Title: MPZ Myelin protein P0, Homo sapiens

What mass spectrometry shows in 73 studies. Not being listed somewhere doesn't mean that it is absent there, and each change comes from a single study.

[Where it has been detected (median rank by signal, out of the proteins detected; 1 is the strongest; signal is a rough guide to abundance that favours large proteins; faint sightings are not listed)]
* trigeminal ganglion: #5 of 2300 (1 study)
* peripheral nerve: #3 of 450 (1 study)
* sural nerve: #6 of 920 (1 study)
* vestibular schwannoma: #7 of 530 (1 study)
* temporal artery: #75 of 4200 (1 study)
* midbrain organoids: #270 of 6300 (1 study)
* occipital artery: #250 of 4200 (1 study)
* dental pulp: #130 of 870 (1 study)
* NP/inner annulus fibrosus: #160 of 990 (1 study)
* dermis: #390 of 2500 (2 studies, 340 to 430)
* femoral artery: #580 of 3600 (1 study)
* skin: #550 of 2900 (7 studies, 180 to 3200)
* Merkel cell carcinoma xenograft tumor (Homo sapiens with Mus musculus): #1100 of 11000 (1 study)
* brainstem: #680 of 4000 (1 study)
* melanoma: #880 of 6100 (2 studies, 730 to 1000)
* CHLA-266 cells: #610 of 2700 (1 study)
* WM239A cells: #1000 of 7200 (1 study)
* skeletal muscle: #840 of 3000 (5 studies, 220 to 3400)
* nucleus pulposus: #440 of 830 (1 study)
* oral squamous cell carcinoma: #1300 of 4600 (1 study)
* oral squamous cell carcinoma tissue: #770 of 1700 (1 study)
* cerebrospinal fluid: #750 of 1600 (3 studies, 470 to 1000)
* olfactory mucosa: #1200 of 3300 (1 study)
* muscle-tendon tissue: #1200 of 3000 (1 study)
* seminal vesicle: #970 of 1800 (1 study)
* olfactory bulb: #1400 of 3300 (1 study)
* thoracic aorta: #2100 of 6800 (1 study)
* teratoma: #1600 of 3400 (1 study)
* Huh7 xenograft tumor (Homo sapiens with Mus musculus): #1900 of 4400 (1 study)
* visceral adipose tissue: #1700 of 2500 (1 study)
* nasal mucosa: #2100 of 4000 (1 study)
* skin-derived mast cells: #2200 of 4100 (1 study)
* heart: #2300 of 4200 (1 study)
* breast: #3000 of 7300 (1 study)
* white matter: #2200 of 3600 (1 study)
* HepG2 cells: #3500 of 7400 (6 studies, 1700 to 5300)
* right atrial appendage: #2700 of 3900 (1 study)
* urinary bladder: #2900 of 4600 (1 study)
* ovarian tumor: #4200 of 8900 (1 study)
* colon: #3400 of 5600 (2 studies, 2900 to 3800)
* high-grade glioma: #3200 of 4600 (1 study)
* right atrium: #3600 of 5200 (2 studies, 3500 to 3700)
* adrenal gland: #4000 of 6300 (3 studies, 1800 to 4600)
* HT-1080 cells: #4600 of 8200 (1 study)
* skin tumor: #4300 of 6500 (1 study)
* synovial membrane: #4800 of 7000 (1 study)
* colorectal tumor: #6100 of 10000 (1 study)
* head and neck squamous cell carcinoma tumor: #6300 of 9200 (1 study)

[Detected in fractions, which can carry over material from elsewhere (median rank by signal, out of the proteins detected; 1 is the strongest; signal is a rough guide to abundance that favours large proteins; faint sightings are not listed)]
* spinal cord, insoluble fraction: #17 of 690 (1 study)
* spinal cord, synaptoneurosomes: #140 of 5500 (1 study)
* brain white matter, myelin: #280 of 4600 (1 study)
* Ewing sarcoma xenograft tumors, plasma membrane (Homo sapiens with Mus musculus): #410 of 1800 (1 study)
* neuroblastoma xenograft, plasma membrane: #1000 of 4300 (1 study)

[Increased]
* JMJD5 knockout vs wild type [human HepG2 cells]: 2-fold (n=3)

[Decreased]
* triple-negative breast tumor vs matched adjacent non-tumor tissue [surgically resected breast tissue from patients with triple-negative breast cancer]: 6.7-fold (n=9)
* colorectal cancer tumor vs adjacent normal tissue [colon tissue from colorectal cancer patients]: 2.3-fold (n=45)
* PRMT6 knockout vs none, both in JMJD5 knockout cells [human HepG2 cells]: 1.5-fold (n=3)

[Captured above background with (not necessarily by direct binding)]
* TLR7 probe vs IgG control [streptavidin pull-downs of cell-surface proximity-labelled human MEL562 melanoma cells]: quantified only in TLR7 probe (n=3)
* endocytosed biotinylated capture vs control capture, hypoxia [streptavidin pull-downs from patient-derived glioblastoma culture U3047MG]: quantified only in Endocytosed hypoxia (n=3)

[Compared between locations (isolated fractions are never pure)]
* density fraction 4 (endo-lysosomal-enriched EVs) vs fraction 1 (plasma membrane-enriched EVs) [extracellular vesicles isolated by density gradient from postmortem brain tissue of individuals with Alzheimer's disease]: 3.1-fold lower (n=8)